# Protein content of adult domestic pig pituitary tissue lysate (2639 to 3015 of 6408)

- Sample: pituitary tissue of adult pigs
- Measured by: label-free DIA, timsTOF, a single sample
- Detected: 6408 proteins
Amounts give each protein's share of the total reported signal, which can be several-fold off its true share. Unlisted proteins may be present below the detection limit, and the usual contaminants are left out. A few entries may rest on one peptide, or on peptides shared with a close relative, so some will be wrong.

rank	id	accession	name	amount (ppm)
2639	A0A480HPK1	A0A480HPK1	HECT-type E3 ubiquitin transferase	50
2640	ANKRD13A	A0A287ACL0	Ankyrin repeat domain 13A	50
2641	LEMD3	A0A0K1SB73	Inner nuclear membrane protein Man1 isoform 1	50
2642	DGKZ	A0A287A1A9	Diacylglycerol kinase	50
2643	ARFGAP2	A0A8D0J0L7	ADP-ribosylation factor GTPase-activating protein 2	50
2644	STAMBP	A0A480ENI7	STAM binding protein	50
2645	DCTN5	A0A286ZK88	Dynactin subunit 5	50
2646	TUSC2	A0A4X1SL01	Tumor suppressor 2, mitochondrial calcium regulator	50
2647	TRA2B	A0A287B7C6	Transformer 2 beta homolog	50
2648	A0A480QJF8	A0A480QJF8	Selenocysteine-specific elongation factor	50
2649	RAB11FIP1	A0A4X1VV82	RAB11 family interacting protein 1	50
2650	GOLIM4	A0A8D0R9U3	Golgi integral membrane protein 4	50
2651	FLAD1	A0A286ZN22	FAD synthase	50
2652	USP40	A0A4X1U2M8	Ubiquitin specific peptidase 40	50
2653	C8A	A0A4X1W5J4	MACPF domain-containing protein	50
2654	A0A0F6N3M5	A0A0F6N3M5	MHC class I antigen	50
2655	BRD4	A0A286ZYX7	Bromodomain containing 4	50
2656	REPS1	A0A5G2QRG8	RALBP1 associated Eps domain containing 1	50
2657	A0A480ZDS3	A0A480ZDS3	Neuroblastoma-amplified sequence	50
2658	NGLY1	A0A286ZZ05	Peptide-N(4)-(N-acetyl-beta-glucosaminyl)asparagine amidase	50
2659	A0A480KTJ3	A0A480KTJ3	Treacle protein isoform X2	50
2660	ABHD12	A0A4X1V6A1	Lysophosphatidylserine lipase ABHD12	50
2661	CNPY3	A0A5G2QSW5	Protein canopy homolog 3	50
2662	SDR39U1	A0A287A9T9	Short chain dehydrogenase/reductase family 39U member 1	50
2663	TMED8	A0A287BD45	Protein TMED8 isoform b	50
2664	A0A480WA32	A0A480WA32	Dolichyl-diphosphooligosaccharide--protein glycosyltransferase subunit MAGT1	50
2665	NAT14	A0A287BEB8	Probable N-acetyltransferase 14	50
2666	PPIP5K1	A0A286ZYB2	Inositol hexakisphosphate and diphosphoinositol-pentakisphosphate kinase	50
2667	NUP88	A0A287A9U8	Nucleoporin 88	49
2668	MRPS7	A0A286ZJ25	28S ribosomal protein S7, mitochondrial	49
2669	RAP1A	A0A4X1TAH5	small monomeric GTPase	49
2670	CLNS1A	A0A4X1UDW9	Methylosome subunit pICln	49
2671	A0A4X1TGH9	A0A4X1TGH9	MIF4G domain-containing protein	49
2672	ARHGEF1	A0A286ZMZ3	Rho guanine nucleotide exchange factor 1	49
2673	SGSM1	A0A287BIP3	Small G protein signaling modulator 1	49
2674	A0A480PG87	A0A480PG87	choline-phosphate cytidylyltransferase	49
2675	TIMP3	A0A286ZZX3	Metalloproteinase inhibitor 3	49
2676	TJP1	A0A286ZRD4	Tight junction protein 1	49
2677	A0A480MCK5	A0A480MCK5	Heterogeneous nuclear ribonucleoprotein F	49
2678	TRMT10A	A0A4X1UDG2	tRNA methyltransferase 10 homolog A	49
2679	A0A480TMV4	A0A480TMV4	ATP-dependent RNA helicase SUPV3L1, mitochondrial	49
2680	A0A480JY68	A0A480JY68	GPI transamidase component PIG-S	49
2681	GUCY1A1	A0A4X1U7Y5	Guanylate cyclase soluble subunit alpha-1	49
2682	FBXO2	A0A287A962	F-box protein 2	49
2683	STX17	A0A287AQL8	Syntaxin 17	49
2684	A0A480TZ26	A0A480TZ26	Ras-related protein Rab-34 isoform 5	49
2685	EPN2	A0A287APB2	Epsin 2	49
2686	A0A480N1D7	A0A480N1D7	Protein FAM3C	49
2687	BTD	A0A0B8RZQ6	Biotinidase	49
2688	CLPB	A0A286ZU72	ClpB family mitochondrial disaggregase	49
2689	S100A10	A0A4X1W2K0	Protein S100-A10	49
2690	DMAC2L	A0A286ZRY7	ATP synthase subunit s, mitochondrial isoform X1	49
2691	A0A480F3X3	A0A480F3X3	Laminin subunit beta-1	49
2692	TMEM63C	A0A4X1T4P7	Transmembrane protein 63C	49
2693	NNAT	A0A4X1TM46	Neuronatin	49
2694	A0A480VB45	A0A480VB45	Glutathione S-transferase	49
2695	MOCS3	A5GFZ6	Adenylyltransferase and sulfurtransferase MOCS3	49
2696	AVL9	A0A0B8RW22	Late secretory pathway protein AVL9-like	49
2697	EFHD2	A0A4X1W912	EF-hand domain family member D2	49
2698	A0A480T4V2	A0A480T4V2	Ran-binding protein 17	49
2699	A0A480Q298	A0A480Q298	Ragulator complex protein LAMTOR1	49
2700	CDC27	A0A8D0M2L5	Cell division cycle protein 27 homolog	49
2701	FBXO22	A0A287BQ70	F-box only protein 22 isoform a	49
2702	THRAP3	A0A4X1VYM7	Thyroid hormone receptor-associated protein 3	49
2703	ADGRL1	A0A286ZZF3	Adhesion G protein-coupled receptor L1	49
2704	RALGAPA1	A0A286ZLJ5	Ral GTPase activating protein catalytic subunit alpha 1	49
2705	TCEA1	A0A287A2F9	Transcription elongation factor	49
2706	TLL2	A0A287AKC2	Metalloendopeptidase	49
2707	MYO5C	A0A287ARB4	Myosin VC	48
2708	INPP5A	A0A287BRF7	inositol-polyphosphate 5-phosphatase	48
2709	SLC25A25	A0A286ZK04	Calcium-binding mitochondrial carrier protein SCaMC-2 isoform c	48
2710	A0A480K3A4	A0A480K3A4	Mitochondrial antiviral-signaling protein isoform 1	48
2711	GLMN	A0A8D0JV01	Glomulin, FKBP associated protein	48
2712	PUM1	A0A4X1VU49	Pumilio homolog 1	48
2713	A0A480HHS2	A0A480HHS2	TBC1 domain family member 10B	48
2714	REEP1	A0A0B8RVJ4	Receptor expression-enhancing protein	48
2715	SLC30A7	A0A0B8RT70	Zinc transporter	48
2716	HINT3	A0A8D0JUM2	Adenosine 5-monophosphoramidase HINT3	48
2717	ARL6	A0A4X1ULC5	ADP-ribosylation factor-like protein 6	48
2718	MIOS	A0A4X1TRL9	GATOR complex protein MIOS isoform X1	48
2719	SGSH	A0A4X1UIR2	N-sulfoglucosamine sulfohydrolase	48
2720	A0A4X1TND5	A0A4X1TND5	Neuropilin	48
2721	RELCH	A0A287AJI7	LisH domain and HEAT repeat-containing protein KIAA1468 isoform b	48
2722	A0A480PJC3	A0A480PJC3	Calcium-transporting ATPase	48
2723	A0A480IQ32	A0A480IQ32	Transforming growth factor beta receptor type 3 isoform X1	48
2724	A0A4X1VGA6	A0A4X1VGA6	VWFA domain-containing protein	48
2725	LOC100512448	A0A4X1UA27	Histone H2A	48
2726	A0A4X1TK83	A0A4X1TK83	Ig-like domain-containing protein	48
2727	ACAP2	A0A4X1U5J1	Arf-GAP with coiled-coil, ANK repeat and PH domain-containing protein	48
2728	A0A8D1ES70	A0A8D1ES70	serine--tRNA ligase	48
2729	SPARCL1	A0A286ZR80	SPARC like 1	48
2730	PNPT1	A0A287AMV5	polyribonucleotide nucleotidyltransferase	48
2731	LANCL3	A0A287AZ75	LanC like family member 3	48
2732	GRIPAP1	A0A286ZJ63	GRIP1 associated protein 1	47
2733	PDS5B	A0A287AK91	PDS5 cohesin associated factor B	47
2734	A0A480PXX3	A0A480PXX3	Torsin-3A	47
2735	VPS25	A0A287AAM6	Vacuolar protein-sorting-associated protein 25	47
2736	A0A480DMC3	A0A480DMC3	UPF0577 protein KIAA1324-like homolog isoform X1	47
2737	LARS2	A0A0B8RZF2	leucine--tRNA ligase	47
2738	PRKAA2	C9W108	5-AMP-activated protein kinase catalytic subunit alpha-2	47
2739	A0A480WDC8	A0A480WDC8	Dr1-associated corepressor	47
2740	A0A4X1VS55	A0A4X1VS55	Trafficking protein particle complex subunit	47
2741	A0A8D1RR90	A0A8D1RR90	Ras association (RalGDS/AF-6) and pleckstrin homology domains 1	47
2742	TRAPPC10	A0A287AHI6	Trafficking protein particle complex subunit 10	47
2743	SERPINA5	A0A4X1SGC6	Plasma serine protease inhibitor preproprotein	47
2744	NDUFB9	A0A4X1T0A8	NADH dehydrogenase [ubiquinone] 1 beta subcomplex subunit 9	47
2745	A0A286ZS80	A0A286ZS80	peptidylprolyl isomerase	47
2746	SMU1	A0A4X1UMT8	WD40 repeat-containing protein SMU1	47
2747	ZMPSTE24	A0A287AL47	CAAX prenyl protease	47
2748	DDAH1	A0A8D0Q8Y6	Dimethylarginine dimethylaminohydrolase 1	47
2749	EFR3A	A0A4X1SS92	EFR3 homolog A	47
2750	ATP2B3	A0A287BKH5	Calcium-transporting ATPase	47
2751	A0A8D0MP80	A0A8D0MP80	Beta-1,4-galactosyltransferase	47
2752	A0A480LCF6	A0A480LCF6	Cullin-4A isoform 1	47
2753	ADA	A0A0B8RW47	Adenosine deaminase	47
2754	FNTA	A0A0B8RVW6	Protein farnesyltransferase/geranylgeranyltransferase type-1 subunit alpha	47
2755	PRSS35	A0A4X1V559	Inactive serine protease 35	47
2756	ITGB5	A0A023I2Y2	Integrin beta	47
2757	NUDT12	A0A481AWD4	NAD-capped RNA hydrolase NUDT12	47
2758	COX7A2L	A0A4X1SP87	Cytochrome c oxidase subunit 7A2-like, mitochondrial	47
2759	RPTOR	A0A5G2QKB2	Regulatory associated protein of MTOR complex 1	47
2760	MVK	A0A4X1T0H8	mevalonate kinase	46
2761	LOC110257905	A0A4X1SYF0	Thymosin beta	46
2762	A0A4X1SJY6	A0A4X1SJY6	Cytosolic fatty-acid binding proteins domain-containing protein	46
2763	A0A480NDC3	A0A480NDC3	RNA-binding protein NOB1	46
2764	AGFG1	A0A8D0R849	ArfGAP with FG repeats 1	46
2765	TAGLN	A0A286ZT82	Transgelin	46
2766	SRL	A0A287BAE0	Sarcalumenin	46
2767	CCDC115	A0A287A361	Coiled-coil domain containing 115	46
2768	UBQLN1	A0A287B231	Ubiquilin 1	46
2769	AAMDC	A0A4X1UBD1	Adiposis associated Mth938 domain containing	46
2770	GCLM	A0A287AA47	GCS light chain	46
2771	SIRT5	A0A480MQ13	NAD-dependent protein deacylase sirtuin-5, mitochondrial	46
2772	FCRL1	A0A4X1VVW8	Fc receptor like 1	46
2773	IKBIP	A0A8D0HQB3	IKBKB interacting protein	46
2774	A0A8D0PLB8	A0A8D0PLB8	Small ribosomal subunit protein mS23 conserved domain-containing protein	46
2775	EIF3J	A0A4X1V8T2	Eukaryotic translation initiation factor 3 subunit J	46
2776	A0A481DL46	A0A481DL46	Protein arginine methyltransferase NDUFAF7	46
2777	CARS2	A0A287A2J3	cysteine--tRNA ligase	46
2778	PRKAB1	A0A4X1TVD6	5-AMP-activated protein kinase subunit beta-1	46
2779	KDM1A	A0A287A9K0	Lysine-specific histone demethylase	46
2780	COQ3	A0A287B6T3	Ubiquinone biosynthesis O-methyltransferase, mitochondrial	46
2781	TMEM214	A0A0B8RT26	Transmembrane protein 214	46
2782	A0A4X1W0Z3	A0A4X1W0Z3	Hexokinase-2	46
2783	SEC31B	A0A287AE12	SEC31 homolog B, COPII coat complex component	46
2784	UBE2J1	A0A287AH57	Ubiquitin-conjugating enzyme E2 J1	46
2785	A0A480EJB5	A0A480EJB5	Triokinase/FMN cyclase	46
2786	NUDT18	A0A4X1VGK3	Nudix hydrolase 18	46
2787	ASCC1	A0A287BL96	Activating signal cointegrator 1 complex subunit 1	46
2788	PAK4	A0A480YBA9	non-specific serine/threonine protein kinase	46
2789	SLC30A9	A0A4X1UQV8	Proton-coupled zinc antiporter SLC30A9, mitochondrial	46
2790	INPP5F	A0A286ZKJ9	Inositol polyphosphate-5-phosphatase F	46
2791	C9H11orf54	A0A4X1TTN3	DUF1907 domain-containing protein	46
2792	NDUFV3	A0A287AWH6	NADH dehydrogenase [ubiquinone] flavoprotein 3, mitochondrial	46
2793	TPD52L1	A0A4X1TL63	TPD52 like 1	46
2794	ATP6AP1	A0A4X1T474	ATPase H+ transporting accessory protein 1	46
2795	YTHDF3	A0A4X1UWY9	YTH domain-containing family protein	46
2796	BCLAF1	A0A0B8RW20	BCL2-associated transcription factor 1	46
2797	A0A480LBM4	A0A480LBM4	U5 small nuclear ribonucleoprotein 40 kDa protein	46
2798	PLA1A	A0A4X1T2M5	ADP-ribosylhydrolase ARH1	46
2799	A0A481B6D8	A0A481B6D8	Nuclear receptor-binding protein isoform 1	46
2800	NUMBL	A0A8D0S7E0	PID domain-containing protein	45
2801	A0A480IZJ8	A0A480IZJ8	Conserved oligomeric Golgi complex subunit 8	45
2802	PPM1G	A0A0B8S028	protein-serine/threonine phosphatase	45
2803	RPAP1	A0A287AIU1	RNA polymerase II associated protein 1	45
2804	A0A480KNE9	A0A480KNE9	Persulfide dioxygenase ETHE1, mitochondrial isoform 1	45
2805	CYC1	A0A287AZF9	Cytochrome c1	45
2806	PGAP4	A0A8D1EIM4	Post-GPI attachment to proteins GalNAc transferase 4	45
2807	A0A480IQI2	A0A480IQI2	Integrin alpha-6	45
2808	A0A480UJG9	A0A480UJG9	Rae1 protein homolog	45
2809	PITPNM2	A0A287A673	Phosphatidylinositol transfer protein membrane associated 2	45
2810	TIMM50	A0A287AM87	Mitochondrial import inner membrane translocase subunit TIM50	45
2811	LOC100516390	A0A287BGU4	AAA+ ATPase domain-containing protein	45
2812	A0A8D1N7B3	A0A8D1N7B3	Tankyrase 1-binding protein C-terminal domain-containing protein	45
2813	AFMID	A0A287A0R5	Kynurenine formamidase	45
2814	MGAM	A0A287A042	Maltase-glucoamylase	45
2815	POMGNT1	A0A287AMB9	Protein O-linked-mannose beta-1,2-N-acetylglucosaminyltransferase	45
2816	ND2	A0A076EBV6	NADH-ubiquinone oxidoreductase chain 2	45
2817	A0A4X1T3F5	A0A4X1T3F5	Microtubule associated protein 1 light chain 3 alpha	45
2818	ARHGAP18	A0A0B8S0B9	Rho GTPase activating protein 18	45
2819	A0A480YS81	A0A480YS81	UPF0696 protein C11orf68 isoform 2	45
2820	A0A480JMN9	A0A480JMN9	Myotubularin-related protein 7	45
2821	A0A4X1U2D4	A0A4X1U2D4	Collagen IV NC1 domain-containing protein	45
2822	ENTPD1	A0A0B8RZL3	Ectonucleoside triphosphate diphosphohydrolase 1	45
2823	TBC1D15	A0A287ADD9	TBC1 domain family member 15	45
2824	PGGT1B	A0A4X1U0P0	Protein geranylgeranyltransferase type I subunit beta	45
2825	FAM177A1	A0A287AWY8	Family with sequence similarity 177 member A1	45
2826	TFRC	A0A4X1TWN8	Transferrin receptor protein 1	45
2827	RAD50	A0A287AKY6	RAD50 double strand break repair protein	45
2828	NADSYN1	A0A0B8RTF9	Glutamine-dependent NAD(+) synthetase	44
2829	KLC4	A0A0B8RTJ2	Kinesin light chain	44
2830	A0A8D0JNB7	A0A8D0JNB7	Protein LSM14 homolog A	44
2831	PODXL	A0A8D0XBD5	Podocalyxin	44
2832	PPM1H	A0A287AK28	Protein phosphatase 1H	44
2833	A0A480V6I4	A0A480V6I4	Proteasome activator complex subunit 2	44
2834	D6BJS9	D6BJS9	Growth hormone	44
2835	A0A480EUM4	A0A480EUM4	Desmoplakin isoform I	44
2836	A0A480VEK3	A0A480VEK3	Calpain small subunit 1 isoform 1	44
2837	A0A4X1VXH3	A0A4X1VXH3	Phospholipid/glycerol acyltransferase domain-containing protein	44
2838	UEVLD	A0A4X1T5Q2	UEV and lactate/malate dehyrogenase domains	44
2839	DDHD2	A0A0B8RT09	DDHD domain containing 2	44
2840	METTL9	A0A4X1V1J8	Methyltransferase 9, His-X-His N1(pi)-histidine	44
2841	PDE5A	A0A286ZX07	Phosphodiesterase	44
2842	A0A4X1U5F3	A0A4X1U5F3	Prostaglandin E synthase 2	44
2843	NFIB	A0A286ZNP3	Nuclear factor 1	44
2844	ANPEP	A0A0B8RZR8	Aminopeptidase	44
2845	XRCC6	A0A287BJK2	X-ray repair cross complementing 6	44
2846	CBR4	A0A8D0R983	3-ketoacyl-[acyl-carrier-protein] reductase beta subunit	44
2847	TBCK	A0A287A974	TBC1 domain containing kinase	44
2848	FBXO6	A0A287A070	F-box protein 6	44
2849	TPD52	A0A286ZLX7	Tumor protein D52	44
2850	ECHDC1	A0A4X1UF11	Ethylmalonyl-CoA decarboxylase	44
2851	USP39	A0A4X1W038	ubiquitinyl hydrolase 1	44
2852	STAU2	A0A287A2Q0	Double-stranded RNA-binding protein Staufen homolog 2	44
2853	CD2AP	A0A4X1V0H4	SH3 domain-containing protein	44
2854	RAB3IP	A0A287AC37	RAB3A interacting protein	44
2855	SYNJ1	A0A286ZYK1	phosphoinositide 5-phosphatase	44
2856	SLC12A2	A0A287AEN4	Solute carrier family 12 member 2	44
2857	RAP2A	Q06AU2	Ras-related protein Rap-2a	44
2858	CASP6	A0A0B8S0B0	Caspase-6	44
2859	ERI3	A0A287AU19	ERI1 exoribonuclease family member 3	44
2860	LPCAT1	A0A4X1TM25	Lysophosphatidylcholine acyltransferase 1	44
2861	CLYBL	A0A287ABH0	Citramalyl-CoA lyase	44
2862	GTF2B	A0A287AL22	Transcription initiation factor IIB	44
2863	DNASE2	A0A8D1N3K7	Deoxyribonuclease-2-alpha	44
2864	A0A4X1VZ50	A0A4X1VZ50	Small ribosomal subunit protein mS29	44
2865	EMC7	A0A287BHS7	Endoplasmic reticulum membrane protein complex subunit 7	44
2866	SPTLC2	A0A4X1T2C0	Serine palmitoyltransferase long chain base subunit 2	44
2867	PANK4	A0A286ZVD4	4-phosphopantetheine phosphatase	44
2868	EZR	F1SB42	Ezrin	44
2869	BNIP1	A0A4X1UAX1	BCL2 interacting protein 1	44
2870	A0A481A6F2	A0A481A6F2	EGF domain-specific O-linked N-acetylglucosamine transferase	44
2871	A0A4X1VD50	A0A4X1VD50	vesicle-fusing ATPase	44
2872	LOC100522401	A0A4X1VE07	WASH complex subunit 2A	44
2873	GORASP2	A0A8D0PEN9	Golgi reassembly stacking protein 2	44
2874	CARM1	A0A286ZLV5	Histone-arginine methyltransferase CARM1	44
2875	ZFPL1	A0A4X1V221	Zinc finger protein-like 1	44
2876	A0A480KF92	A0A480KF92	DnaJ homolog subfamily C member 11	43
2877	GTF2I	A0A287B4N0	Ral transcription factor IIi	43
2878	G6PC3	A0A4X1TS07	Glucose-6-phosphatase	43
2879	KIAA2013	A0A287BA35	Uncharacterized protein KIAA2013	43
2880	A0A8D0Y9A5	A0A8D0Y9A5	Amine oxidase	43
2881	WDR19	A0A4X1V0R5	WD repeat domain 19	43
2882	ACP6	A0A8D0PCY8	acid phosphatase	43
2883	CDK9	A0A0B8RZP0	Cyclin-dependent kinase 9	43
2884	A0A480LZW2	A0A480LZW2	U4/U6 small nuclear ribonucleoprotein Prp3	43
2885	POGLUT2	A0A4X1U512	Protein O-glucosyltransferase 2	43
2886	PTPN1	A0A287BAQ6	Tyrosine-protein phosphatase non-receptor type	43
2887	SPRYD4	A0A4X1W2B0	SPRY domain containing 4	43
2888	A0A480LDR9	A0A480LDR9	Exostosin-2 isoform 2	43
2889	IFT140	A0A8D0WKL7	Intraflagellar transport 140	43
2890	A0A480M2Y7	A0A480M2Y7	72 kDa type IV collagenase	43
2891	SLC25A20	A0A8D1B9M4	Solute carrier family 25 member 20	43
2892	A0A480KJL3	A0A480KJL3	Transport and Golgi organization protein 1 homolog isoform 1	43
2893	SLC8A2	A0A286ZK85	Solute carrier family 8 member A2	43
2894	DTYMK	A0A287BR54	dTMP kinase	43
2895	HM13	A0A0B8RVT9	Histocompatibility (Minor) 13	43
2896	A0A480Y265	A0A480Y265	Non-lysosomal glucosylceramidase	43
2897	BBS2	A0A8D0ML08	Bardet-Biedl syndrome 2 protein homolog	43
2898	A0A480ED55	A0A480ED55	Capping protein, Arp2/3 and myosin-I linker protein 2 isoform X1	43
2899	FABP5	A0A8D0NB58	Cytosolic fatty-acid binding proteins domain-containing protein	43
2900	SIAE	A0A4X1VD39	Sialic acid acetylesterase	43
2901	ADHFE1	A0A4X1UXS0	Hydroxyacid-oxoacid transhydrogenase, mitochondrial	43
2902	A0A480IRX8	A0A480IRX8	Tumor susceptibility gene 101 protein	43
2903	VIPAS39	A0A0B8RT06	Spermatogenesis-defective protein 39 homolog	43
2904	ITIH2	A0A8D0PYK6	Inter-alpha-trypsin inhibitor heavy chain H2	43
2905	G3BP2	A0A4X1T382	G3BP stress granule assembly factor 2	43
2906	PRDX3	A0A4X1SUW3	Thioredoxin-dependent peroxide reductase, mitochondrial	43
2907	CAPRIN1	A0A287BDU1	Cell cycle associated protein 1	43
2908	TMPO	A0A286ZPG2	Thymopoietin	43
2909	A0A287BIS8	A0A287BIS8	Golgi apparatus membrane protein TVP23 homolog	43
2910	A0A480PH82	A0A480PH82	HIV Tat-specific factor 1	43
2911	CNOT6L	A0A287AC64	poly(A)-specific ribonuclease	43
2912	A0A480MNK2	A0A480MNK2	Ubiquitin carboxyl-terminal hydrolase	42
2913	CD55	A0A287A7C7	CD55 molecule (Cromer blood group)	42
2914	ITGB2	A0A287AK86	Integrin beta	42
2915	GLUL	A0A4X1U1Y6	Glutamine synthetase	42
2916	METAP2	A0A287AD42	Methionine aminopeptidase 2	42
2917	STK39	A0A4X1VGK4	non-specific serine/threonine protein kinase	42
2918	PPIG	A0A4X1VM94	Peptidylprolyl isomerase G	42
2919	LGALS3	A0A4X1WD32	Galectin	42
2920	HNRNPH2	A0A287A9H4	Heterogeneous nuclear ribonucleoprotein H2	42
2921	M6PR	A0A0B8RSM9	Insulin-like growth factor 2 receptor	42
2922	SPAG9	A0A0B8RZ38	Sperm associated antigen 9	42
2923	CALU	A0A4X1W0N3	Calumenin	42
2924	A0A8D1E0K4	A0A8D1E0K4	Tubulin-specific chaperone E	42
2925	A0A480VZZ2	A0A480VZZ2	WD repeat-containing protein 81 isoform 1	42
2926	A0A4X1VD51	A0A4X1VD51	G protein-activated inward rectifier potassium channel 4	42
2927	PPP1R8	A0A8D0NCR9	Protein phosphatase 1 regulatory subunit 8	42
2928	RALBP1	A0A4X1VTS5	RalA binding protein 1	42
2929	A0A480V5S2	A0A480V5S2	4a-hydroxytetrahydrobiopterin dehydratase	42
2930	LRRC16A	A0A0B8S056	Leucine rich repeat containing 16A	42
2931	A0A480JZN4	A0A480JZN4	Torsin	42
2932	PDK3	A0A0B8RVM3	Protein-serine/threonine kinase	42
2933	CPXM1	A0A480KGE1	Carboxypeptidase X, M14 family member 1	42
2934	PPP6C	A0A4X1UAY2	Serine/threonine-protein phosphatase	42
2935	CAMLG	A0A287AAY2	Guided entry of tail-anchored proteins factor	42
2936	LMOD1	A0A286ZWL1	Leiomodin-1	42
2937	A0A480ZW98	A0A480ZW98	PAT complex subunit CCDC47	42
2938	MTM1	A0A4X1SWJ2	Myotubularin	42
2939	A0A4X1SUN6	A0A4X1SUN6	RNA demethylase ALKBH5	42
2940	B3GAT3	A0A287BQN8	Galactosylgalactosylxylosylprotein 3-beta-glucuronosyltransferase	42
2941	MOB4	A0A0B8S048	MOB family member 4, phocein	42
2942	PI4KB	A0A286ZI42	Phosphatidylinositol 4-kinase beta	42
2943	MSI1	A0A286ZZB9	Musashi RNA binding protein 1	42
2944	MAPK13	A0A287A819	Mitogen-activated protein kinase 13	42
2945	A0A480IUJ2	A0A480IUJ2	Sidoreflexin	42
2946	PSEN2	A0A287BRZ6	Presenilin	42
2947	SELENOT	A0A4X1SVU2	Selenoprotein T	42
2948	SAR1B	A0A8D0VAB2	small monomeric GTPase	42
2949	PAFAH2	A0A286ZJX8	Platelet-activating factor acetylhydrolase	42
2950	KCNN2	A0A8D1ESN9	Potassium calcium-activated channel subfamily N member 2	42
2951	KIF3C	A0A0B8RZF4	Kinesin-like protein	42
2952	FAHD1	A0A287BCW7	Oxaloacetate tautomerase FAHD1, mitochondrial	42
2953	THUMPD3	A0A0B8RZ23	THUMP domain containing 3	42
2954	EIF4H	A0A480PPD4	Eukaryotic translation initiation factor 4H	42
2955	A0A481CEX7	A0A481CEX7	Monocarboxylate transporter 1	42
2956	WIPI2	A0A287BFP6	WD repeat domain, phosphoinositide interacting 2	41
2957	PSMD10	A0A287ACY7	Proteasome 26S subunit, non-ATPase 10	41
2958	A0A480VRC6	A0A480VRC6	Transmembrane protein 231	41
2959	GSPT1	A0A4X1VPT1	G1 to S phase transition 1	41
2960	KRTCAP2	A0A4X1VZL2	Dolichyl-diphosphooligosaccharide--protein glycosyltransferase subunit KCP2	41
2961	CNNM3	A0A287A4N8	Metal transporter	41
2962	ENTPD6	A0A480E3F5	Ectonucleoside triphosphate diphosphohydrolase 6	41
2963	D2HGDH	A0A4X1SVQ6	D-2-hydroxyglutarate dehydrogenase, mitochondrial	41
2964	PPP3CC	A0A287B026	Serine/threonine-protein phosphatase	41
2965	RBM26	A0A287B9Y9	RNA binding motif protein 26	41
2966	BET1L	A0A287ACQ2	Bet1 golgi vesicular membrane trafficking protein like	41
2967	SNX30	A0A287A447	Sorting nexin-30	41
2968	SUPT16H	A0A4X1UV99	FACT complex subunit	41
2969	LOC100153094	A0A8D0SLR3	glutathione transferase	41
2970	PECR	A0A4X1UM42	Peroxisomal trans-2-enoyl-CoA reductase	41
2971	AP1S2	A0A4X1UX87	AP complex subunit sigma	41
2972	SRPK2	A0A287A5X3	non-specific serine/threonine protein kinase	41
2973	SNRNP27	A0A8D0UTB5	U4/U6.U5 small nuclear ribonucleoprotein 27 kDa protein	41
2974	ARHGAP8	A0A287A8R8	Rho GTPase activating protein 8	41
2975	TIMM22	A0A287AMP9	Mitochondrial import inner membrane translocase subunit TIM22	41
2976	VIRMA	A0A287ADU7	Vir like m6A methyltransferase associated	41
2977	A0A480N6A0	A0A480N6A0	Large ribosomal subunit protein P2	41
2978	CLCN3	A0A287AQY3	Chloride channel protein	41
2979	SPARC	A0A4X1TP83	SPARC	41
2980	KIF3B	A0A4X1SWH4	Kinesin-like protein	41
2981	A0A4X1TTD1	A0A4X1TTD1	Alpha-tocopherol transfer protein-like isoform X1	41
2982	A0A8D1INF5	A0A8D1INF5	Aminopeptidase	41
2983	ACSL6	A0A287ALQ2	Long-chain-fatty-acid--CoA ligase	41
2984	NOVA1	A0A4X1SU63	NOVA alternative splicing regulator 1	41
2985	POP7	A0A4X1UCQ2	Ribonuclease P protein subunit p20	41
2986	A0A4X1T395	A0A4X1T395	Period circadian protein homolog 2	41
2987	CBL	A0A0B8RW12	E3 ubiquitin-protein ligase CBL	41
2988	SF3A2	A0A287AN25	Splicing factor 3A subunit 2	41
2989	PDK1	A0A286ZQW2	Protein-serine/threonine kinase	41
2990	SETD3	A0A4X1TJH9	protein-histidine N-methyltransferase	41
2991	PIGU	A0A4X1T4E4	Phosphatidylinositol glycan anchor biosynthesis class U	41
2992	PAIP1	A0A287AHU1	Poly(A) binding protein interacting protein 1	41
2993	PHKA2	A0A286ZQP9	Phosphorylase b kinase regulatory subunit	41
2994	SLC25A46	M3VK44	Solute carrier family 25 member 46	41
2995	A0A4X1VLN7	A0A4X1VLN7	tRNA-t(6)A37 methylthiotransferase	41
2996	A0A480NCP4	A0A480NCP4	Spondin-1	41
2997	PARG	A0A4X1VEH4	poly(ADP-ribose) glycohydrolase	41
2998	FTO	A0A287ASP9	Alpha-ketoglutarate-dependent dioxygenase FTO	41
2999	ANKRD28	A0A287ADP9	Ankyrin repeat domain 28	41
3000	CFAP20	A0A4X1UXR5	Cilia and flagella associated protein 20	41
3001	A0A480LCP7	A0A480LCP7	All-trans retinoic acid-induced differentiation factor isoform b	41
3002	CAB39L	A0A286ZRA7	Calcium binding protein 39 like	41
3003	CRP	A0A287A830	Pentraxin family member	41
3004	A0A4X1VRI2	A0A4X1VRI2	Transcription initiation factor IIF subunit alpha	41
3005	OSBPL11	A0A0B8RSG9	Oxysterol-binding protein	41
3006	TPR	A0A8D0N9G4	Nucleoprotein TPR	41
3007	VWF	A0A2Z2YPW6	von Willebrand factor	41
3008	OSCP1	A0A287ANP7	Organic solute carrier partner 1	40
3009	ARHGAP35	A0A8D0QSC7	Rho GTPase-activating protein 35	40
3010	ADAR	A0A5G2QXI1	Adenosine deaminase RNA specific	40
3011	SCAMP5	A0A4X1TPI9	Secretory carrier-associated membrane protein	40
3012	IGBP1	A0A4X1VXZ5	Immunoglobulin binding protein 1	40
3013	A0A480KIY6	A0A480KIY6	Nuclear RNA export factor 1	40
3014	LUM	A0A8D0XMM8	Lumican	40
3015	RFTN1	A0A4X1UPK7	Raftlin, lipid raft linker 1	40